Streptococcus pneumoniae BHN100 in stationary phase: nasal-mimicking metal and sugar medium versus glucose-rich defined medium

The serotype 19F carriage isolate BHN100 was grown into stationary phase in two chemically defined media. One is glucose-rich. The other mimics the human nose, with metal ions and monosaccharides at concentrations measured in nasal fluid, so the glucose-rich carbon supply is replaced by a nutrient-poor sugar mix. Pneumococci can release and ferment sugars from host glycans using surface glycosidases such as the sialidase NanA.

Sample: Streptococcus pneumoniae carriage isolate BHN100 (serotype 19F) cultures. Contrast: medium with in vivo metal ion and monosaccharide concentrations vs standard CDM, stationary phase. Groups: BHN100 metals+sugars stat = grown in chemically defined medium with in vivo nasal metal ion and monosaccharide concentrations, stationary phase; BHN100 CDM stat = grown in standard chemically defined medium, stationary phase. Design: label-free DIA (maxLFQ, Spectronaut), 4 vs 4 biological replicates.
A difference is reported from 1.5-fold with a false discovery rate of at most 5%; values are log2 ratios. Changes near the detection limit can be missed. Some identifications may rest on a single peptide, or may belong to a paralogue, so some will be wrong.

Of 1506 proteins tested, 204 were higher and 143 lower in “BHN100 metals+sugars stat” than in “BHN100 CDM stat”.

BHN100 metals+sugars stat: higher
hypothetical protein (BHN100_01900); +9.7
hypothetical protein (BHN100_00281); +6.7
hypothetical protein (BHN100_01902); +6.3
Alpha-glycerophosphate oxidase (BHN100_01140); +6.0
Lactococcin-G-processing and transport ATP-binding protein LagD (BHN100_01899); +6.0
Sialidase A (BHN100_01360); +5.6
V-type proton ATPase subunit E (BHN100_01060); +5.5
Ornithine carbamoyltransferase, catabolic (BHN100_01218); +5.4
Arginine deiminase (BHN100_01217); +5.4
hypothetical protein (BHN100_01220); +5.4
N-acetylneuraminate lyase (BHN100_01069); +5.3
Putative ABC transporter substrate-binding protein YesO (BHN100_01350); +5.3
Glycerol kinase (BHN100_01139); +5.2
Carbamate kinase 1 (BHN100_01219); +5.2
Maltose/maltodextrin-binding protein (BHN100_01746); +5.2
L-arabinose transport system permease protein AraQ (BHN100_01348); +5.1
ABC transporter ATP-binding protein NatA (BHN100_00777); +4.9
N-acetylneuraminate lyase (BHN100_01344); +4.8
hypothetical protein (BHN100_00799); +4.7
PTS system sorbose-specific EIIB component (BHN100_01929); +4.7
PTS system glucose-specific EIICBA component (BHN100_01351); +4.7
PTS system glucose-specific EIICBA component (BHN100_01690); +4.6
scyllo-inositol 2-dehydrogenase (NAD(+)) (BHN100_01065); +4.5
hypothetical protein (BHN100_01747); +4.5
Putative N-acetylmannosamine-6-phosphate 2-epimerase (BHN100_01352); +4.5
hypothetical protein (BHN100_00776); +4.4
Chromosome partition protein Smc (BHN100_01901); +4.4
Maltose transport system permease protein MalG (BHN100_01748); +4.2
hypothetical protein (BHN418_00298); +4.2
Sialidase B (BHN100_01066); +4.2
PTS system lactose-specific EIICB component (BHN100_01798); +4.2
hypothetical protein (BHN100_00280); +4.2
PTS system mannose-specific EIID component (BHN100_01931); +4.2
V-type sodium ATPase catalytic subunit A (BHN100_00141); +4.1
Beta-glucoside kinase (BHN100_01343); +4.1
Beta-galactosidase (BHN100_00284); +4.0
putative oxidoreductase YjhC (BHN100_01353); +4.0
Beta-galactosidase (BHN100_01928); +4.0
hypothetical protein (BHN100_01930); +3.9
hypothetical protein (BHN100_01067); +3.7
Putative dipeptidase (BHN100_01221); +3.7
Maltose 6'-phosphate phosphatase (BHN100_01691); +3.7
Lactose transport system permease protein LacF (BHN100_01349); +3.6
PTS system galactitol-specific EIIC component (BHN100_00282); +3.6
hypothetical protein (BHN100_01063); +3.6
hypothetical protein (BHN100_01892); +3.5
Pullulanase (BHN100_01869); +3.5
hypothetical protein (BHN100_00234); +3.5
6-phospho-beta-galactosidase (BHN100_01799); +3.5
Putative tagatose-6-phosphate ketose/aldose isomerase (BHN100_01933); +3.5
Galactose-6-phosphate isomerase subunit LacB (BHN100_01793); +3.5
hypothetical protein (BHN100_00190); +3.4
Galactose-6-phosphate isomerase subunit LacA (BHN100_01792); +3.3
1,4-alpha-glucan branching enzyme GlgB (BHN100_01814); +3.2
V-type sodium ATPase subunit B (BHN100_00140); +3.2
Tagatose 1,6-diphosphate aldolase (BHN100_01795); +3.2
hypothetical protein (BHN100_00570); +3.1
Alcohol dehydrogenase 1 (BHN100_00123); +3.1
Maltodextrin phosphorylase (BHN100_02081); +3.1
Acyl carrier protein (BHN100_00964); +3.0
Transcriptional regulatory protein DesR (BHN418_02072); +3.0
V-type sodium ATPase subunit D (BHN100_00139); +3.0
hypothetical protein (BHN100_00279); +3.0
Aldehyde-alcohol dehydrogenase (BHN100_00938); +2.9
Chloramphenicol acetyltransferase (BHN100_00232); +2.9
Galactokinase (BHN100_00828); +2.9
hypothetical protein (BHN100_00965); +2.8
4-alpha-glucanotransferase (BHN100_02082); +2.8
Formate acetyltransferase (BHN100_00238); +2.8
Aldose 1-epimerase (BHN100_01934); +2.7
Glucosamine-6-phosphate deaminase (BHN100_00466); +2.7
HTH-type transcriptional regulator RpiR (BHN100_01026); +2.7
Trehalose import ATP-binding protein SugC (BHN100_01008); +2.7
hypothetical protein (BHN100_00963); +2.7
Endo-alpha-N-acetylgalactosaminidase (BHN100_01745); +2.7
hypothetical protein (BHN100_00568); +2.7
V-type sodium ATPase subunit C (BHN100_00143); +2.7
Cephalosporin-C deacetylase (BHN100_01362); +2.7
Glycogen biosynthesis protein GlgD (BHN100_01812); +2.6
Manganese import ATP-binding protein ScaC (BHN100_00372); +2.6
hypothetical protein (BHN100_01309); +2.6
hypothetical protein (BHN100_00188); +2.5
Methionine--tRNA ligase (BHN100_00231); +2.5
hypothetical protein (BHN100_01357); +2.5
L-2,4-diaminobutyrate decarboxylase (BHN100_00966); +2.5
ABC transporter ATP-binding protein NatA (BHN100_00242); +2.4
Glucose-1-phosphate adenylyltransferase (BHN100_01813); +2.4
Transcription antiterminator LicT (BHN100_01796); +2.4
hypothetical protein (BHN100_00847); +2.4
2-succinylbenzoate--CoA ligase (BHN100_00967); +2.3
Glucan 1,6-alpha-glucosidase (BHN100_00336); +2.3
N-acetylgalactosamine-6-phosphate deacetylase (BHN100_00909); +2.2
Galactose-1-phosphate uridylyltransferase (BHN100_00829); +2.2
hypothetical protein (BHN100_01062); +2.2
hypothetical protein (BHN100_01884); +2.2
hypothetical protein (BHN100_01878); +2.1
hypothetical protein (BHN100_00735); +2.0
Putative universal stress protein (BHN100_01267); +2.0
Macrolide export ATP-binding/permease protein MacB (BHN100_01894); +2.0
Uracil permease (BHN100_00514); +1.9
Pyruvate formate-lyase-activating enzyme (BHN100_01288); +1.9
hypothetical protein (BHN100_00668); +1.9
hypothetical protein (BHN100_00846); +1.9
hypothetical protein (BHN100_00354); +1.9
Pantothenic acid transporter PanT (BHN100_01783); +1.9
Tagatose-6-phosphate kinase (BHN100_01794); +1.9
Vitamin B12 import ATP-binding protein BtuD (BHN100_00848); +1.8
hypothetical protein (BHN418_01135); +1.8
hypothetical protein (BHN100_00233); +1.8
hypothetical protein (BHN100_01893); +1.8
DNA repair protein RecO (BHN100_00076); +1.7
PTS system trehalose-specific EIIBC component (BHN100_01389); +1.7
hypothetical protein (BHN100_01880); +1.6
4-hydroxymandelate oxidase (BHN100_00249); +1.6
hypothetical protein (BHN100_00978); +1.6
Glycogen synthase (BHN100_01811); +1.6
Manganese ABC transporter substrate-binding lipoprotein (BHN100_00374); +1.6
hypothetical protein (BHN100_00976); +1.6
Transcriptional repressor CopY (BHN100_01661); +1.6
PTS system mannose-specific EIID component (BHN100_00126); +1.6
hypothetical protein (BHN100_00500); +1.6
Choline trimethylamine-lyase (BHN100_01530); +1.5
hypothetical protein (BHN100_01275); +1.5
hypothetical protein (BHN100_00925); +1.5
L-fuculose phosphate aldolase (BHN100_01233); +1.5
Alcohol dehydrogenase (BHN100_00910); +1.5
Autolysin (BHN100_01947); +1.5
putative response regulatory protein (BHN100_01453); +1.5
putative ABC transporter ATP-binding protein YknY (BHN100_01308); +1.4
Apulose-4-phosphate transketolase subunit B (BHN100_01049); +1.4
Phosphate acetyltransferase (BHN100_00099); +1.4
Type-2 restriction enzyme DpnI (BHN100_00831); +1.4
Purine nucleoside phosphoramidase (BHN100_00620); +1.4
hypothetical protein (BHN100_01138); +1.4
putative ABC transporter ATP-binding protein (BHN100_00977); +1.4
Alpha-amylase (BHN100_00435); +1.3
Spermidine/putrescine import ATP-binding protein PotA (BHN100_00736); +1.3
Thioredoxin (BHN100_01426); +1.3
Acetate kinase (BHN100_00921); +1.3
Urocanate reductase (BHN100_00709); +1.3
Glucokinase (BHN100_00304); +1.3
PTS system sorbose-specific EIIC component (BHN100_00125); +1.3
Toxin PezT (BHN100_00012); +1.2
hypothetical protein (BHN100_00974); +1.2
Acetoin:2,6-dichlorophenolindophenol oxidoreductase subunit alpha (BHN100_01857); +1.2
Beta-N-acetylhexosaminidase (BHN100_01926); +1.2
hypothetical protein (BHN100_01052); +1.2
Protease 2 (BHN100_00399); +1.1
hypothetical protein (BHN100_00708); +1.1
PTS system mannose-specific EIIAB component (BHN100_00124); +1.1
Phosphate-binding protein PstS 2 (BHN100_02060); +1.1
hypothetical protein (BHN100_00874); +1.1
hypothetical protein (BHN100_01162); +1.0
putative nicotinate-nucleotide pyrophosphorylase [carboxylating] (BHN100_00946); +1.0
hypothetical protein (BHN100_01898); +1.0
hypothetical protein (BHN100_00036); +1.0
Beta-glucoside kinase (BHN100_01064); +1.0
PTS system mannose-specific EIIAB component (BHN100_01932); +1.0
Glucitol operon repressor (BHN100_01235); +1.0
NAD kinase (BHN100_00101); +1.0
Sensory transduction protein regX3 (BHN100_00975); +1.0
Ribulose-phosphate 3-epimerase (BHN100_01282); +1.0
Anthranilate synthase component 1 (BHN100_00854); +1.0
Beta-N-acetylhexosaminidase (BHN100_00655); +1.0
Catabolite control protein A (BHN100_01263); +0.9
Thiamine pyrophosphokinase (BHN100_01283); +0.9
Carbamoyl-phosphate synthase small chain (BHN100_00504); +0.9
Phosphopentomutase (BHN100_00584); +0.9
Ribosome hibernation promotion factor (BHN100_02088); +0.9
tRNA 5-hydroxyuridine methyltransferase (BHN100_00755); +0.9
Homoserine kinase (BHN100_01979); +0.9
hypothetical protein (BHN100_00400); +0.9
Riboflavin transporter RibU (BHN100_00648); +0.9
Chromate reductase (BHN100_00175); +0.9
HTH-type transcriptional regulator GmuR (BHN100_00943); +0.9
hypothetical protein (BHN100_00035); +0.9
Carbamoyl-phosphate synthase large chain (BHN100_00503); +0.8
putative ABC transporter ATP-binding protein (BHN100_00377); +0.8
Hydroxymethylpyrimidine/phosphomethylpyrimidine kinase (BHN100_01660); +0.8
Dihydrolipoyllysine-residue acetyltransferase component of pyruvate dehydrogenase complex (BHN100_01855); +0.8
Immunoglobulin A1 protease (BHN100_00193); +0.8
50S ribosomal protein L22 (BHN100_01492); +0.8
Amidophosphoribosyltransferase (BHN100_01916); +0.8
putative protein YccU (BHN100_00530); +0.7
BHN100_01417; +0.7
hypothetical protein (BHN100_01425); +0.7
Agmatine deiminase (BHN100_01149); +0.7
HTH-type transcriptional regulator LacR (BHN100_00827); +0.7
putative NADH oxidase (BHN100_00711); +0.7
Isoleucine--tRNA ligase (BHN100_00381); +0.7
Aminodeoxychorismate/anthranilate synthase component 2 (BHN100_00855); +0.7
Ribose-phosphate pyrophosphokinase (BHN100_00535); +0.7
Arginine decarboxylase (BHN100_01144); +0.7
hypothetical protein (BHN100_01665); +0.7
Lactose phosphotransferase system repressor (BHN100_01801); +0.6
hypothetical protein (BHN100_01808); +0.6
Serine recombinase PinR (BHN100_00001); +0.6
putative dihydroorotate dehydrogenase A (fumarate) (BHN100_01694); +0.6
Cyclic-di-AMP phosphodiesterase GdpP (BHN100_02087); +0.6
ABC-type transporter ATP-binding protein EcsA (BHN100_00434); +0.6
Aspartate carbamoyltransferase (BHN100_00505); +0.6
Lipoprotein signal peptidase (BHN100_01155); +0.6
putative manganese-dependent inorganic pyrophosphatase (BHN100_00187); +0.6
hypothetical protein (BHN100_00875); +0.6

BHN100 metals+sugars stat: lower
Trans-2-decenoyl-[acyl-carrier-protein] isomerase (BHN100_02002); -5.9
hypothetical protein (BHN100_01891); -3.7
hypothetical protein (BHN100_00069); -3.3
Pneumolysin (BHN100_00066); -3.1
DegV domain-containing protein (BHN100_01675); -2.9
hypothetical protein (BHN100_00068); -2.9
hypothetical protein (BHN100_01456); -2.8
hypothetical protein (BHN100_01483); -2.7
Malonyl CoA-acyl carrier protein transacylase (BHN100_02007); -2.5
NADP-dependent glyceraldehyde-3-phosphate dehydrogenase (BHN100_01815); -2.5
hypothetical protein (BHN100_01609); -2.5
hypothetical protein (BHN100_00067); -2.5
3-oxoacyl-[acyl-carrier-protein] reductase FabG (BHN100_02008); -2.5
hypothetical protein (BHN100_00900); -2.4
Anaerobic ribonucleoside-triphosphate reductase (BHN100_01482); -2.4
hypothetical protein (BHN100_00715); -2.4
Acetyl-coenzyme A carboxylase carboxyl transferase subunit beta (BHN100_02013); -2.4
Acetyl-coenzyme A carboxylase carboxyl transferase subunit alpha (BHN100_02014); -2.2
Biotin carboxylase (BHN100_02012); -2.1
hypothetical protein (BHN100_01441); -2.0
hypothetical protein (BHN100_01617); -2.0
Aquaporin Z 2 (BHN100_01428); -2.0
Beta-carbonic anhydrase 1 (BHN100_00537); -2.0
6-phospho-beta-glucosidase GmuD (BHN100_00942); -2.0
hypothetical protein (BHN100_01683); -1.9
Petrobactin import system permease protein YclN (BHN100_00814); -1.9
3-hydroxyacyl-[acyl-carrier-protein] dehydratase FabZ (BHN100_02011); -1.9
3-oxoacyl-[acyl-carrier-protein] synthase 2 (BHN100_02009); -1.9
Petrobactin-binding protein YclQ (BHN100_00811); -1.8
hypothetical protein (BHN100_00788); -1.8
Nitronate monooxygenase (BHN100_02006); -1.8
Energy-coupling factor transporter transmembrane protein EcfT (BHN100_00646); -1.7
Glutaredoxin-like protein NrdH (BHN100_01804); -1.7
PTS system cellobiose-specific EIIB component (BHN100_00940); -1.7
hypothetical protein (BHN100_01444); -1.6
Petrobactin import ATP-binding protein YclP (BHN100_00812); -1.6
Secreted 45 kDa protein (BHN100_01133); -1.6
hypothetical protein (BHN100_01714); -1.6
Pyridoxal 5'-phosphate synthase subunit PdxS (BHN100_00712); -1.6
Glutamine transport ATP-binding protein GlnQ (BHN100_00686); -1.6
hypothetical protein (BHN100_01041); -1.6
hypothetical protein (BHN100_01042); -1.6
Biotin carboxyl carrier protein of acetyl-CoA carboxylase (BHN100_02010); -1.5
Regulatory protein MsrR (BHN100_00422); -1.4
hypothetical protein (BHN100_00935); -1.4
Arginine-binding extracellular protein ArtP (BHN100_00687); -1.4
hypothetical protein (BHN418_02012); -1.4
3-oxoacyl-[acyl-carrier-protein] synthase 3 (BHN100_02004); -1.4
Phosphate import ATP-binding protein PstB 3 (BHN100_00448); -1.3
hypothetical protein (BHN100_00418); -1.3
putative transcriptional regulatory protein YeeN (BHN100_00065); -1.3
hypothetical protein (BHN100_02003); -1.3
50S ribosomal protein L16 (BHN100_01494); -1.2
Immunoglobulin A1 protease (BHN100_00300); -1.2
hypothetical protein (BHN100_01765); -1.2
hypothetical protein (BHN100_01602); -1.1
PTS system mannose-specific EIID component (BHN100_01228); -1.1
Sortase A (BHN100_01337); -1.1
Phosphate transport system permease protein PstC (BHN100_00451); -1.1
Phosphate import ATP-binding protein PstB 3 (BHN100_00449); -1.1
hypothetical protein (BHN100_01474); -1.1
Glutamine-binding periplasmic protein (BHN100_00446); -1.1
putative capsular polysaccharide biosynthesis protein YwqC (BHN100_01550); -1.1
Arginine transport system permease protein ArtQ (BHN100_00579); -1.1
PTS system oligo-beta-mannoside-specific EIIA component (BHN100_00939); -1.1
Pyridoxine kinase (BHN100_00340); -1.1
Phospho-2-dehydro-3-deoxyheptonate aldolase, Phe-sensitive (BHN100_01368); -1.0
hypothetical protein (BHN100_01952); -1.0
Protein/nucleic acid deglycase 3 (BHN100_00109); -1.0
Ferredoxin--NAD(P)(+) reductase (naphthalene dioxygenase/salicylate 5-hydroxylase ferredoxin-specific) (BHN100_00972); -1.0
hypothetical protein (BHN100_00512); -1.0
hypothetical protein (BHN100_01379); -1.0
putative protein-export membrane protein SecG (BHN100_00761); -1.0
Phospho-2-dehydro-3-deoxyheptonate aldolase, Tyr-sensitive (BHN100_01367); -1.0
Ribonucleoside-diphosphate reductase subunit alpha 1 (BHN100_01803); -1.0
5-methylthioadenosine/S-adenosylhomocysteine deaminase (BHN100_00410); -1.0
FeS cluster assembly protein SufB (BHN100_01709); -1.0
putative ABC transporter ATP-binding protein (BHN100_01708); -0.9
Methionyl-tRNA formyltransferase (BHN100_01402); -0.9
hypothetical protein (BHN100_01712); -0.9
50S ribosomal protein L31 type B (BHN100_00528); -0.9
Ribonucleoside-diphosphate reductase 2 subunit beta (BHN100_01802); -0.9
hypothetical protein (BHN100_00707); -0.9
Branched-chain amino acid transport system 2 carrier protein (BHN100_00266); -0.9
Serine--tRNA ligase (BHN100_01999); -0.9
Chorismate synthase (BHN100_00428); -0.9
hypothetical protein (BHN100_01764); -0.9
Cell shape-determining protein MreC (BHN100_01131); -0.9
Polyisoprenyl-teichoic acid--peptidoglycan teichoic acid transferase TagU (BHN100_01552); -0.9
hypothetical protein (BHN100_01598); -0.8
Serine hydroxymethyltransferase (BHN100_01187); -0.8
putative ABC transporter ATP-binding protein (BHN100_01031); -0.8
Folylpolyglutamate synthase (BHN100_01477); -0.8
Cytoskeleton protein RodZ (BHN100_01126); -0.8
hypothetical protein (BHN100_00417); -0.8
Arginine transport ATP-binding protein ArtM (BHN100_01774); -0.8
hypothetical protein (BHN100_01906); -0.8
Thiosulfate sulfurtransferase GlpE (BHN100_01835); -0.8
Amino-acid carrier protein AlsT (BHN100_01996); -0.8
Biofilm regulatory protein A (BHN100_01315); -0.8
Oligopeptide-binding protein SarA (BHN100_00660); -0.8
hypothetical protein (BHN100_01863); -0.8
ATP-dependent Clp protease ATP-binding subunit ClpX (BHN100_00153); -0.8
hypothetical protein (BHN100_02033); -0.8
Putative HMP/thiamine import ATP-binding protein YkoD (BHN100_00645); -0.8
1-acyl-sn-glycerol-3-phosphate acyltransferase (BHN100_00353); -0.8
Acyl carrier protein (BHN100_02005); -0.7
hypothetical protein (BHN100_01186); -0.7
HTH-type transcriptional regulator GlnR (BHN100_00658); -0.7
putative ABC transporter ATP-binding protein (BHN100_01754); -0.7
hypothetical protein (BHN100_00235); -0.7
putative multidrug resistance ABC transporter ATP-binding/permease protein YheH (BHN100_00841); -0.7
Aspartate--ammonia ligase (BHN100_01293); -0.7
Phosphate regulon transcriptional regulatory protein PhoB (BHN100_01841); -0.7
Enolase (BHN100_01807); -0.7
Transcription elongation factor GreA (BHN100_00671); -0.7
Uridylate kinase (BHN100_01170); -0.7
hypothetical protein (BHN100_00937); -0.7
Serine protease Do-like HtrA (BHN100_01107); -0.7
50S ribosomal protein L29 (BHN100_01495); -0.7
putative DNA-directed RNA polymerase subunit delta (BHN100_00652); -0.7
Microcin C7 self-immunity protein MccF (BHN100_01467); -0.7
hypothetical protein (BHN100_00497); -0.7
ATP-dependent RNA helicase CshA (BHN100_01004); -0.7
hypothetical protein (BHN100_01044); -0.7
Bifunctional folate synthesis protein (BHN100_00116); -0.7
Primosomal protein N' (BHN100_01403); -0.7
Foldase protein PrsA (BHN100_00754); -0.7
hypothetical protein (BHN100_00206); -0.7
Proline--tRNA ligase (BHN100_01542); -0.7
UDP-N-acetylglucosamine 2-epimerase (BHN100_02043); -0.7
hypothetical protein (BHN418_01214); -0.6
Cell cycle protein GpsB (BHN100_01972); -0.6
Ribosome-binding factor A (BHN100_01582); -0.6
DNA-binding protein HU (BHN100_01821); -0.6
Asparagine--tRNA ligase (BHN100_00179); -0.6
N-acetylglucosaminyldiphosphoundecaprenol N-acetyl-beta-D-mannosaminyltransferase (BHN100_01547); -0.6
hypothetical protein (BHN100_00221); -0.6
Aminopyrimidine aminohydrolase (BHN100_00250); -0.6
50S ribosomal protein L9 (BHN100_02086); -0.6
hypothetical protein (BHN100_02054); -0.6
30S ribosomal protein S12 (BHN100_01868); -0.6
putative multidrug resistance ABC transporter ATP-binding/permease protein YheI (BHN100_00840); -0.6

Sugar and glycan uptake and catabolism dominate the rise: sialidase A, N-acetylneuraminate lyases, galactose-6-phosphate isomerase LacB, several PTS and ABC sugar transporters, and glycerol kinase with alpha-glycerophosphate oxidase. The arginine deiminase pathway also rises (arginine deiminase, catabolic ornithine carbamoyltransferase, carbamate kinase). On the falling side are fatty acid synthesis enzymes, including FabM, FabG, FabZ, FabF and the acetyl-CoA carboxylase subunits, together with the toxin pneumolysin.